**Glycerol-3-phosphate dehydrogenase [NAD(+)] (GPD1L), Macaca mulatta [H9ET42]**

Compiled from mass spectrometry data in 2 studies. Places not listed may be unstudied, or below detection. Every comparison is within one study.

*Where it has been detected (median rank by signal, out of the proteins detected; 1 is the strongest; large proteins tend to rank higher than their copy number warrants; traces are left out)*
• heart | #130 of 3300 (1 study)
• adrenal gland | #430 of 7100 (1 study)
• lung | #420 of 6200 (1 study)
• pancreas | #420 of 5300 (1 study)
• pituitary gland | #660 of 7200 (1 study)
• skeletal muscle | #380 of 2000 (1 study)
• kidney | #800 of 5900 (1 study)
• hypothalamus | #820 of 6100 (1 study)
• hippocampus | #840 of 5800 (1 study)
• duodenum | #870 of 5900 (1 study)
• superior temporal gyrus | #930 of 6000 (1 study)
• cecum | #970 of 6500 (1 study)
• spleen | #980 of 6400 (1 study)
• ileocecum | #920 of 5300 (1 study)
• supramarginal gyrus | #1000 of 6200 (1 study)
• frontal pole | #1000 of 6000 (1 study)
• thyroid gland | #930 of 5000 (1 study)
• aortic arch | #950 of 4800 (1 study)
• stomach | #1200 of 6600 (1 study)
• fallopian tube | #1200 of 6400 (1 study)
• skin of back | #1100 of 5300 (1 study)
• carotid artery | #1000 of 4500 (1 study)
• facial skin | #920 of 3400 (1 study)
• femoral artery | #940 of 3500 (1 study)
• uterus | #1200 of 4800 (1 study)
• entorhinal cortex | #660 of 1300 (1 study)
• liver | #1400 of 4900 (1 study)
• thymus | #1800 of 6800 (1 study)
• ovary | #1500 of 4400 (1 study)
• femoral vein | #1700 of 3300 (1 study)